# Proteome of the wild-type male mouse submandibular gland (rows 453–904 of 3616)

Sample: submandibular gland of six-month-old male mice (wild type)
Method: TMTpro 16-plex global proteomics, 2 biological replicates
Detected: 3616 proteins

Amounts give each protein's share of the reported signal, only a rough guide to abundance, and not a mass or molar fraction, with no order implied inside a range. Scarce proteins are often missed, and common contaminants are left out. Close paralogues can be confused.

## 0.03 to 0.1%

| gene name | description |
| --- | --- |
| Acadm | Medium-chain specific acyl-CoA dehydrogenase, mitochondrial |
| Acsl1 | Long-chain-fatty-acid--CoA ligase 1 |
| Acss1 | Acetyl-coenzyme A synthetase 2-like, mitochondrial |
| Actr2 | Actin-related protein 2 |
| Actr3 | Actin-related protein 3 |
| Ahsg | Alpha-2-HS-glycoprotein |
| Aimp1 | Aminoacyl tRNA synthase complex-interacting multifunctional protein 1 |
| Akr1a1 | Aldo-keto reductase family 1 member A1 |
| Akr7a2 | Aflatoxin B1 aldehyde reductase member 2 |
| Aldh1l1 | Cytosolic 10-formyltetrahydrofolate dehydrogenase |
| Aldh4a1 | Delta-1-pyrroline-5-carboxylate dehydrogenase, mitochondrial |
| Ank3 | Ankyrin-3 |
| Ap1g1 | AP-1 complex subunit gamma-1 |
| Ap1m2 | AP-1 complex subunit mu-2 |
| Ap3b1 | AP-3 complex subunit beta-1 |
| Apoa4 | Apolipoprotein A-IV |
| App | Amyloid-beta precursor protein |
| Arfgap3 | ADP-ribosylation factor GTPase-activating protein 3 |
| Arfgef2 | Brefeldin A-inhibited guanine nucleotide-exchange protein 2 |
| Arpc2 | Actin-related protein 2/3 complex subunit 2 |
| Arpc4 | Actin-related protein 2/3 complex subunit 4 |
| Asl | Argininosuccinate lyase |
| Ass1 | Argininosuccinate synthase |
| Atic | Bifunctional purine biosynthesis protein ATIC |
| Atp5mg | ATP synthase F(0) complex subunit g, mitochondrial |
| Bcat2 | Branched-chain-amino-acid aminotransferase, mitochondrial |
| Bpnt1 | 3'(2'),5'-bisphosphate nucleotidase 1 |
| Ca2 | Carbonic anhydrase 2 |
| Cab39 | Calcium-binding protein 39 |
| Camk2d | Calcium/calmodulin-dependent protein kinase type II subunit delta |
| Cdc42 | Cell division control protein 42 homolog |
| Cdh1 | Cadherin-1 |
| Cenpv | Centromere protein V |
| Cgnl1 | Cingulin-like protein 1 |
| Cndp2 | Cytosolic non-specific dipeptidase |
| Cobll1 | Cordon-bleu protein-like 1 |
| Coro1b | Coronin-1B |
| Coro1c | Coronin-1C |
| Cox6b1 | Cytochrome c oxidase subunit 6B1 |
| Cox6c | Cytochrome c oxidase subunit 6C |
| Cpt2 | Carnitine O-palmitoyltransferase 2, mitochondrial |
| Crat | Carnitine O-acetyltransferase |
| Crip2 | Cysteine-rich protein 2 |
| Crisp1 | Cysteine-rich secretory protein 1 |
| Csad | Cysteine sulfinic acid decarboxylase |
| Csde1 | Cold shock domain-containing protein E1 |
| Ctnnb1 | Catenin beta-1 |
| Ctnnd1 | Catenin delta-1 |
| Ctsb | Cathepsin B |
| Cyb5r3 | NADH-cytochrome b5 reductase 3 |
| Cyp2b10 | Cytochrome P450 2B10 |
| Dctn1 | Dynactin subunit 1 |
| Dctn2 | Dynactin subunit 2 |
| Ddah1 | N(G),N(G)-dimethylarginine dimethylaminohydrolase 1 |
| Ddb1 | DNA damage-binding protein 1 |
| Dhrs4 | Dehydrogenase/reductase SDR family member 4 |
| Dhx15 | ATP-dependent RNA helicase DHX15 |
| Dhx9 | ATP-dependent RNA helicase A |
| Dnajb11 | DnaJ homolog subfamily B member 11 |
| Dnpep | Aspartyl aminopeptidase |
| Dpysl2 | Dihydropyrimidinase-related protein 2 |
| Dync1li1 | Cytoplasmic dynein 1 light intermediate chain 1 |
| Eea1 | Early endosome antigen 1 |
| Eef1b | Elongation factor 1-beta |
| Ehd2 | EH domain-containing protein 2 |
| Eif2s1 | Eukaryotic translation initiation factor 2 subunit 1 |
| Eif2s2 | Eukaryotic translation initiation factor 2 subunit 2 |
| Eif2s3x | Eukaryotic translation initiation factor 2 subunit 3, X-linked |
| Eif3b | Eukaryotic translation initiation factor 3 subunit B |
| Eif3e | Eukaryotic translation initiation factor 3 subunit E |
| Eif3f | Eukaryotic translation initiation factor 3 subunit F |
| Eif3h | Eukaryotic translation initiation factor 3 subunit H |
| Eif3l | Eukaryotic translation initiation factor 3 subunit L |
| Eif4b | Eukaryotic translation initiation factor 4B |
| Eif5 | Eukaryotic translation initiation factor 5 |
| Eif5a | Eukaryotic translation initiation factor 5A-1 |
| Eif5b | Eukaryotic translation initiation factor 5B |
| Esd | S-formylglutathione hydrolase |
| Etf1 | Eukaryotic peptide chain release factor subunit 1 |
| Ezr | Ezrin |
| Fabp5 | Fatty acid-binding protein 5 |
| Farsa | Phenylalanine--tRNA ligase alpha subunit |
| Fau | Ubiquitin-like FUBI-ribosomal protein eS30 fusion protein |
| Fgb | Fibrinogen beta chain |
| Fkbp11 | Peptidyl-prolyl cis-trans isomerase FKBP11 |
| Fkbp4 | Peptidyl-prolyl cis-trans isomerase FKBP4 |
| Galc | Galactocerebrosidase |
| Gars1 | Glycine--tRNA ligase |
| Gatd3 | Glutamine amidotransferase-like class 1 domain-containing protein 3, mitochondrial |
| Gc | Vitamin D-binding protein |
| Gcdh | Glutaryl-CoA dehydrogenase, mitochondrial |
| Glo1 | Lactoylglutathione lyase |
| Glod4 | Glyoxalase domain-containing protein 4 |
| Gmppb | Mannose-1-phosphate guanylyltransferase catalytic subunit beta |
| Gnaq | Guanine nucleotide-binding protein G(q) subunit alpha |
| Gnas | Guanine nucleotide-binding protein G(s) subunit alpha isoforms short |
| Gorasp2 | Golgi reassembly-stacking protein 2 |
| Got1 | Aspartate aminotransferase, cytoplasmic |
| Grhpr | Glyoxylate reductase/hydroxypyruvate reductase |
| Gsr | Glutathione reductase, mitochondrial |
| Hars1 | Histidine--tRNA ligase, cytoplasmic |
| Hibch | 3-hydroxyisobutyryl-CoA hydrolase, mitochondrial |
| Hnrnpa3 | Heterogeneous nuclear ribonucleoprotein A3 |
| Hnrnpc | Heterogeneous nuclear ribonucleoproteins C1/C2 |
| Hnrnpd | Heterogeneous nuclear ribonucleoprotein D0 |
| Hnrnph1 | Heterogeneous nuclear ribonucleoprotein H |
| Hnrnpl | Heterogeneous nuclear ribonucleoprotein L |
| Hnrnpul2 | Heterogeneous nuclear ribonucleoprotein U-like protein 2 |
| Hp1bp3 | Heterochromatin protein 1-binding protein 3 |
| Hpcal1 | Hippocalcin-like protein 1 |
| Hsd17b10 | 3-hydroxyacyl-CoA dehydrogenase type-2 |
| Hsd17b4 | Peroxisomal multifunctional enzyme type 2 |
| Hspa1a | Heat shock 70 kDa protein 1A |
| Idh1 | Isocitrate dehydrogenase [NADP] cytoplasmic |
| Idh3g | Isocitrate dehydrogenase [NAD] subunit gamma 1, mitochondrial |
| Ighm | Immunoglobulin heavy constant mu |
| Itgb4 | Integrin beta-4 |
| Khsrp | Far upstream element-binding protein 2 |
| Kng1 | Kininogen-1 |
| Kpnb1 | Importin subunit beta-1 |
| Lamp2 | Lysosome-associated membrane glycoprotein 2 |
| Ldhb | L-lactate dehydrogenase B chain |
| Letm1 | Mitochondrial proton/calcium exchanger protein |
| Lima1 | LIM domain and actin-binding protein 1 |
| Macroh2a1 | Core histone macro-H2A.1 |
| Mars1 | Methionine--tRNA ligase, cytoplasmic |
| Mccc2 | Methylcrotonoyl-CoA carboxylase beta chain, mitochondrial |
| Mif | Macrophage migration inhibitory factor |
| Mmut | Methylmalonyl-CoA mutase, mitochondrial |
| Mtco2 | Cytochrome c oxidase subunit 2 |
| Mug1 | Murinoglobulin-1 |
| Myl11 | Myosin regulatory light chain 11 |
| Naca | Nascent polypeptide-associated complex subunit alpha, muscle-specific form |
| Naga | Alpha-N-acetylgalactosaminidase |
| Ndufa10 | NADH dehydrogenase [ubiquinone] 1 alpha subcomplex subunit 10, mitochondrial |
| Ndufa4 | Cytochrome c oxidase subunit NDUFA4 |
| Ndufa9 | NADH dehydrogenase [ubiquinone] 1 alpha subcomplex subunit 9, mitochondrial |
| Ndufb5 | NADH dehydrogenase [ubiquinone] 1 beta subcomplex subunit 5, mitochondrial |
| Ndufs5 | NADH dehydrogenase [ubiquinone] iron-sulfur protein 5 |
| Nherf1 | Na(+)/H(+) exchange regulatory cofactor NHE-RF1 |
| Nme2 | Nucleoside diphosphate kinase B |
| Npc2 | NPC intracellular cholesterol transporter 2 |
| Numa1 | Nuclear mitotic apparatus protein 1 |
| Ola1 | Obg-like ATPase 1 |
| Pak2 | Serine/threonine-protein kinase PAK 2 |
| Pdcd4 | Programmed cell death protein 4 |
| Pdxk | Pyridoxal kinase |
| Pebp1 | Phosphatidylethanolamine-binding protein 1 |
| Pfkl | ATP-dependent 6-phosphofructokinase, liver type |
| Pgm2 | Phosphopentomutase |
| Pgp | Glycerol-3-phosphate phosphatase |
| Plin3 | Perilipin-3 |
| Plxnb2 | Plexin-B2 |
| Pon3 | Serum paraoxonase/lactonase 3 |
| Por | NADPH--cytochrome P450 reductase |
| Ppp2r1a | Serine/threonine-protein phosphatase 2A 65 kDa regulatory subunit A alpha isoform |
| Prdx3 | Thioredoxin-dependent peroxide reductase, mitochondrial |
| Prelp | Prolargin |
| Prkaca | cAMP-dependent protein kinase catalytic subunit alpha |
| Prkar2a | cAMP-dependent protein kinase type II-alpha regulatory subunit |
| Prpf8 | Pre-mRNA-processing-splicing factor 8 |
| Psma1 | Proteasome subunit alpha type-1 |
| Psma3 | Proteasome subunit alpha type-3 |
| Psma6 | Proteasome subunit alpha type-6 |
| Psma7 | Proteasome subunit alpha type-7 |
| Psmc1 | 26S proteasome regulatory subunit 4 |
| Psmc2 | 26S proteasome regulatory subunit 7 |
| Psmc3 | 26S proteasome regulatory subunit 6A |
| Psmd11 | 26S proteasome non-ATPase regulatory subunit 11 |
| Psmd12 | 26S proteasome non-ATPase regulatory subunit 12 |
| Psmd13 | 26S proteasome non-ATPase regulatory subunit 13 |
| Psmd2 | 26S proteasome non-ATPase regulatory subunit 2 |
| Psmd3 | 26S proteasome non-ATPase regulatory subunit 3 |
| Psme1 | Proteasome activator complex subunit 1 |
| Ptbp1 | Polypyrimidine tract-binding protein 1 |
| Pura | Transcriptional activator protein Pur-alpha |
| Pycard | Apoptosis-associated speck-like protein containing a CARD |
| Pycr2 | Pyrroline-5-carboxylate reductase 2 |
| Qars1 | Glutamine--tRNA ligase |
| Rab10 | Ras-related protein Rab-10 |
| Rab11b | Ras-related protein Rab-11B |
| Rab14 | Ras-related protein Rab-14 |
| Rab1b | Ras-related protein Rab-1B |
| Rab5a | Ras-related protein Rab-5A |
| Rab7a | Ras-related protein Rab-7a |
| Rap1b | Ras-related protein Rap-1b |
| Rbmxl1 | RNA binding motif protein, X-linked-like-1 |
| Rcn1 | Reticulocalbin-1 |
| Rnpep | Aminopeptidase B |
| Rpl14 | Large ribosomal subunit protein eL14 |
| Rpl17 | Large ribosomal subunit protein uL22 |
| Rpl29 | Large ribosomal subunit protein eL29 |
| Rpl30 | Large ribosomal subunit protein eL30 |
| Rpl31 | Large ribosomal subunit protein eL31 |
| Rps12 | Small ribosomal subunit protein eS12 |
| Rps14 | Small ribosomal subunit protein uS11 |
| Rps24 | Small ribosomal subunit protein eS24 |
| Rps27a | Ubiquitin-ribosomal protein eS31 fusion protein |
| Rps5 | Small ribosomal subunit protein uS7 |
| Rsu1 | Ras suppressor protein 1 |
| S100a1 | Protein S100-A1 |
| Sacm1l | Phosphatidylinositol-3-phosphatase SAC1 |
| Samhd1 | Deoxynucleoside triphosphate triphosphohydrolase SAMHD1 |
| Sar1b | Small COPII coat GTPase SAR1B |
| Sars1 | Serine--tRNA ligase, cytoplasmic |
| Scfd1 | Sec1 family domain-containing protein 1 |
| Sdf2l1 | Stromal cell-derived factor 2-like protein 1 |
| Sec22b | Vesicle-trafficking protein SEC22b |
| Sec23ip | SEC23-interacting protein |
| Septin2 | Septin-2 |
| Septin7 | Septin-7 |
| Serbp1 | SERPINE1 mRNA-binding protein 1 |
| Sf3b3 | Splicing factor 3B subunit 3 |
| Sfpq | Splicing factor, proline- and glutamine-rich |
| Sfxn1 | Sideroflexin-1 |
| Slc25a11 | Mitochondrial 2-oxoglutarate/malate carrier protein |
| Slc25a4 | ADP/ATP translocase 1 |
| Slc3a2 | Amino acid transporter heavy chain SLC3A2 |
| Snx2 | Sorting nexin-2 |
| Spr | Sepiapterin reductase |
| Sqor | Sulfide:quinone oxidoreductase, mitochondrial |
| Srp68 | Signal recognition particle subunit SRP68 |
| Srprb | Signal recognition particle receptor subunit beta |
| Srsf7 | Serine/arginine-rich splicing factor 7 |
| Ssb | Lupus La protein homolog |
| Ssr1 | Translocon-associated protein subunit alpha |
| Stt3b | Dolichyl-diphosphooligosaccharide--protein glycosyltransferase subunit STT3B |
| Tecr | Very-long-chain enoyl-CoA reductase |
| Thop1 | Thimet oligopeptidase |
| Tmem214 | Transmembrane protein 214 |
| Tmod3 | Tropomodulin-3 |
| Top2b | DNA topoisomerase 2-beta |
| Tpr | Nucleoprotein TPR |
| Trim28 | Transcription intermediary factor 1-beta |
| Ttc38 | Tetratricopeptide repeat protein 38 |
| Tuba4a | Tubulin alpha-4A chain |
| Tubb5 | Tubulin beta-5 chain |
| Ube2n | Ubiquitin-conjugating enzyme E2 N |
| Ufl1 | E3 UFM1-protein ligase 1 |
| Usp5 | Ubiquitin carboxyl-terminal hydrolase 5 |
| Vamp8 | Vesicle-associated membrane protein 8 |
| Vdac3 | Non-selective voltage-gated ion channel VDAC3 |
| Vps35 | Vacuolar protein sorting-associated protein 35 |
| Vwa5a | von Willebrand factor A domain-containing protein 5A |
| Wfdc12 | WAP four-disulfide core domain protein 12 |
| Yars1 | Tyrosine--tRNA ligase, cytoplasmic |
| Ywhab | 14-3-3 protein beta/alpha |
| Ywhah | 14-3-3 protein eta |

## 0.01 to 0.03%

| symbol | protein |
| --- | --- |
| Abhd14b | Putative protein-lysine deacylase ABHD14B |
| Acaa1a | 3-ketoacyl-CoA thiolase A, peroxisomal |
| Acot13 | Acyl-coenzyme A thioesterase 13 |
| Adk | Adenosine kinase |
| Afdn | Afadin |
| Afg3l2 | Mitochondrial inner membrane m-AAA protease component AFG3L2 |
| Aimp2 | Aminoacyl tRNA synthase complex-interacting multifunctional protein 2 |
| Ak2 | Adenylate kinase 2, mitochondrial |
| Aldh3a2 | Aldehyde dehydrogenase family 3 member A2 |
| Amt | Aminomethyltransferase, mitochondrial |
| Ap3d1 | AP-3 complex subunit delta-1 |
| Apoe | Apolipoprotein E |
| Arf3 | ADP-ribosylation factor 3 |
| Arf4 | ADP-ribosylation factor 4 |
| Arhgap1 | Rho GTPase-activating protein 1 |
| Arpc1b | Actin-related protein 2/3 complex subunit 1B |
| Aspn | Asporin |
| Atl3 | Atlastin-3 |
| Atp5me | ATP synthase F(0) complex subunit e, mitochondrial |
| Atp6v1b2 | V-type proton ATPase subunit B, brain isoform |
| Atp6v1e1 | V-type proton ATPase subunit E 1 |
| Auh | Methylglutaconyl-CoA hydratase, mitochondrial |
| Bcap31 | B-cell receptor-associated protein 31 |
| Blvrb | Flavin reductase (NADPH) |
| Bphl | Serine hydrolase BPHL |
| Bzw1 | eIF5-mimic protein 2 |
| Cad | Multifunctional protein CAD |
| Capn1 | Calpain-1 catalytic subunit |
| Capza2 | F-actin-capping protein subunit alpha-2 |
| Capzb | F-actin-capping protein subunit beta |
| Cars1 | Cysteine--tRNA ligase, cytoplasmic |
| Cast | Calpastatin |
| Cbr2 | Carbonyl reductase [NADPH] 2 |
| Ccdc47 | PAT complex subunit CCDC47 |
| Ccs | Copper chaperone for superoxide dismutase |
| Cdc37 | Hsp90 co-chaperone Cdc37 |
| Cgn | Cingulin |
| Chdh | Choline dehydrogenase, mitochondrial |
| Clic1 | Chloride intracellular channel protein 1 |
| Clint1 | Clathrin interactor 1 |
| Clip1 | CAP-Gly domain-containing linker protein 1 |
| Clybl | Citramalyl-CoA lyase, mitochondrial |
| Cnpy2 | Protein canopy homolog 2 |
| Cope | Coatomer subunit epsilon |
| Cp | Ceruloplasmin |
| Cpne3 | Copine-3 |
| Cpt1a | Carnitine O-palmitoyltransferase 1, liver isoform |
| Cracr2a | EF-hand calcium-binding domain-containing protein 4B |
| Cse1l | Exportin-2 |
| Cttn | Src substrate cortactin |
| Cyc1 | Cytochrome c1, heme protein, mitochondrial |
| Cyfip1 | Cytoplasmic FMR1-interacting protein 1 |
| Cyp2s1 | Cytochrome P450 2S1 |
| Dcxr | L-xylulose reductase |
| Ddah2 | Putative hydrolase DDAH2 |
| Ddx17 | Probable ATP-dependent RNA helicase DDX17 |
| Decr1 | 2,4-dienoyl-CoA reductase [(3E)-enoyl-CoA-producing], mitochondrial |
| Dnaja2 | DnaJ homolog subfamily A member 2 |
| Dnm1l | Dynamin-1-like protein |
| Dpyd | Dihydropyrimidine dehydrogenase [NADP(+)] |
| Eci1 | Enoyl-CoA delta isomerase 1, mitochondrial |
| Ecpas | Proteasome adapter and scaffold protein ECM29 |
| Eif3d | Eukaryotic translation initiation factor 3 subunit D |
| Eif3j2 | Eukaryotic translation initiation factor 3 subunit J-B |
| Eif4g2 | Eukaryotic translation initiation factor 4 gamma 2 |
| Elob | Elongin-B |
| Epb41 | Protein 4.1 |
| Esyt1 | Extended synaptotagmin-1 |
| Fbl | rRNA 2'-O-methyltransferase fibrillarin |
| Fdxr | NADPH:adrenodoxin oxidoreductase, mitochondrial |
| Fgg | Fibrinogen gamma chain |
| Fkbp3 | Peptidyl-prolyl cis-trans isomerase FKBP3 |
| Fn1 | Fibronectin |
| Galm | Galactose mutarotase |
| Gart | Trifunctional purine biosynthetic protein adenosine-3 |
| Gdpd1 | Lysophospholipase D GDPD1 |
| Glul | Glutamine synthetase |
| Gng12 | Guanine nucleotide-binding protein G(I)/G(S)/G(O) subunit gamma-12 |
| Golga3 | Golgin subfamily A member 3 |
| Gss | Glutathione synthetase |
| Gstk1 | Glutathione S-transferase kappa 1 |
| Gstp1 | Glutathione S-transferase P 1 |
| Hdgf | Hepatoma-derived growth factor |
| Hibadh | 3-hydroxyisobutyrate dehydrogenase, mitochondrial |
| Hid1 | Protein HID1 |
| Hint1 | Adenosine 5'-monophosphoramidase HINT1 |
| Hist1h2af | Histone H2A type 1-F |
| Hm13 | Signal peptide peptidase |
| Hmgn1 | Non-histone chromosomal protein HMG-14 |
| Hnrnpab | Heterogeneous nuclear ribonucleoprotein A/B |
| Hnrnpf | Heterogeneous nuclear ribonucleoprotein F |
| Hsd17b12 | Very-long-chain 3-oxoacyl-CoA reductase |
| Hspb1 | Heat shock protein beta-1 |
| Iars2 | Isoleucine--tRNA ligase, mitochondrial |
| Ilk | Scaffold protein ILK |
| Ipo5 | Importin-5 |
| Itpr3 | Inositol 1,4,5-trisphosphate-gated calcium channel ITPR3 |
| Kyat3 | Kynurenine--oxoglutarate transaminase 3 |
| Lgals3 | Galectin-3 |
| Map4 | Microtubule-associated protein 4 |
| Matr3 | Matrin-3 |
| Mogs | Mannosyl-oligosaccharide glucosidase |
| Mt-Cyb | Cytochrome b |
| Myl1 | Myosin light chain 1/3, skeletal muscle isoform |
| Myo6 | Unconventional myosin-VI |
| Myof | Myoferlin |
| Nap1l4 | Nucleosome assembly protein 1-like 4 |
| Naxd | ATP-dependent (S)-NAD(P)H-hydrate dehydratase |
| Naxe | NAD(P)H-hydrate epimerase |
| Ndufa8 | NADH dehydrogenase [ubiquinone] 1 alpha subcomplex subunit 8 |
| Ndufb10 | NADH dehydrogenase [ubiquinone] 1 beta subcomplex subunit 10 |
| Ndufs2 | NADH dehydrogenase [ubiquinone] iron-sulfur protein 2, mitochondrial |
| Ndufs4 | NADH dehydrogenase [ubiquinone] iron-sulfur protein 4, mitochondrial |
| Ndufs7 | NADH dehydrogenase [ubiquinone] iron-sulfur protein 7, mitochondrial |
| Ndufs8 | NADH dehydrogenase [ubiquinone] iron-sulfur protein 8, mitochondrial |
| Ndufv2 | NADH dehydrogenase [ubiquinone] flavoprotein 2, mitochondrial |
| Nebl | LIM zinc-binding domain-containing Nebulette |
| Nedd4 | E3 ubiquitin-protein ligase NEDD4 |
| Niban1 | Protein Niban 1 |
| Nid2 | Nidogen-2 |
| Nqo2 | Ribosyldihydronicotinamide dehydrogenase [quinone] |
| Nucks1 | Nuclear ubiquitous casein and cyclin-dependent kinase substrate 1 |
| Opa1 | Dynamin-like GTPase OPA1, mitochondrial |
| Pacs1 | Phosphofurin acidic cluster sorting protein 1 |
| Parva | Alpha-parvin |
| Pcmt1 | Protein-L-isoaspartate(D-aspartate) O-methyltransferase |
| Pdlim5 | PDZ and LIM domain protein 5 |
| Pfas | Phosphoribosylformylglycinamidine synthase |
| Pgls | 6-phosphogluconolactonase |
| Pgm3 | Phosphoacetylglucosamine mutase |
| Pgrmc1 | Membrane-associated progesterone receptor component 1 |
| Phospho1 | Phosphoethanolamine/phosphocholine phosphatase |
| Pitrm1 | Presequence protease, mitochondrial |
| Plet1 | Placenta-expressed transcript 1 protein |
| Ppp1ca | Serine/threonine-protein phosphatase PP1-alpha catalytic subunit |
| Ppp1r12a | Protein phosphatase 1 regulatory subunit 12A |
| Preb | Guanine nucleotide-exchange factor SEC12 |
| Prep | Prolyl endopeptidase |
| Prpf19 | Pre-mRNA-processing factor 19 |
| Prrc1 | Protein PRRC1 |
| Psma4 | Proteasome subunit alpha type-4 |
| Psmb1 | Proteasome subunit beta type-1 |
| Psmb3 | Proteasome subunit beta type-3 |
| Psmc4 | 26S proteasome regulatory subunit 6B |
| Psmc5 | 26S proteasome regulatory subunit 8 |
| Psmc6 | 26S proteasome regulatory subunit 10B |
| Psmd1 | 26S proteasome non-ATPase regulatory subunit 1 |
| Psmd8 | 26S proteasome non-ATPase regulatory subunit 8 |
| Ptges3 | Prostaglandin E synthase 3 |
| Rab27b | Ras-related protein Rab-27B |
| Rab6a | Ras-related protein Rab-6A |
| Rad23b | UV excision repair protein RAD23 homolog B |
| Ran | GTP-binding nuclear protein Ran |
| Rap1gap | Rap1 GTPase-activating protein 1 |
| Rbm47 | RNA-binding protein 47 |
| Reep5 | Receptor expression-enhancing protein 5 |
| Ren1 | Renin-1 |
| Rpl13 | Large ribosomal subunit protein eL13 |
| Rpl36a | Large ribosomal subunit protein eL42 |
| Rpl37a | Large ribosomal subunit protein eL43 |
| Rpl38 | Large ribosomal subunit protein eL38 |
| Rps15 | Small ribosomal subunit protein uS19 |
| Rps20 | Small ribosomal subunit protein uS10 |
| Rps21 | Small ribosomal subunit protein eS21 |
| Rps26 | Small ribosomal subunit protein eS26 |
| Rps29 | Small ribosomal subunit protein uS14 |
| S100a6 | Protein S100-A6 |
| Sec11a | Signal peptidase complex catalytic subunit SEC11A |
| Sec61a1 | Protein transport protein Sec61 subunit alpha isoform 1 |
| Septin9 | Septin-9 |
| Sh3bgrl3 | SH3 domain-binding glutamic acid-rich-like protein 3 |
| Shmt1 | Serine hydroxymethyltransferase, cytosolic |
| Shmt2 | Serine hydroxymethyltransferase, mitochondrial |
| Slc25a1 | Tricarboxylate transport protein, mitochondrial |
| Slc39a7 | Zinc transporter SLC39A7 |
| Snrnp200 | U5 small nuclear ribonucleoprotein 200 kDa helicase |
| Snx6 | Sorting nexin-6 |
| Sorbs1 | Sorbin and SH3 domain-containing protein 1 |
| Sord | Sorbitol dehydrogenase |
| Ssr2 | Translocon-associated protein subunit beta |
| Stard10 | START domain-containing protein 10 |
| Stim1 | Stromal interaction molecule 1 |
| Stk26 | Serine/threonine-protein kinase 26 |
| Tardbp | TAR DNA-binding protein 43 |
| Thrap3 | Thyroid hormone receptor-associated protein 3 |
| Tjp1 | Tight junction protein 1 |
| Tjp2 | Tight junction protein 2 |
| Tmed2 | Transmembrane emp24 domain-containing protein 2 |
| Tmpo | Lamina-associated polypeptide 2, isoforms beta/delta/epsilon/gamma |
| Tpm4 | Tropomyosin alpha-4 chain |
| Tram1 | Translocating chain-associated membrane protein 1 |
| Txnrd1 | Thioredoxin reductase 1, cytoplasmic |
| Uap1 | UDP-N-acetylhexosamine pyrophosphorylase |
| Uba2 | SUMO-activating enzyme subunit 2 |
| Uba5 | Ubiquitin-like modifier-activating enzyme 5 |
| Ube2l3 | Ubiquitin-conjugating enzyme E2 L3 |
| Ube2v1 | Ubiquitin-conjugating enzyme E2 variant 1 |
| Ufc1 | Ubiquitin-fold modifier-conjugating enzyme 1 |
| Unc13b | Protein unc-13 homolog B |
| Upf1 | Regulator of nonsense transcripts 1 |
| Uqcrb | Cytochrome b-c1 complex subunit 7 |
| Usp9x | Ubiquitin carboxyl-terminal hydrolase 9X |
| Vapa | Vesicle-associated membrane protein-associated protein A |
| Xpnpep1 | Xaa-Pro aminopeptidase 1 |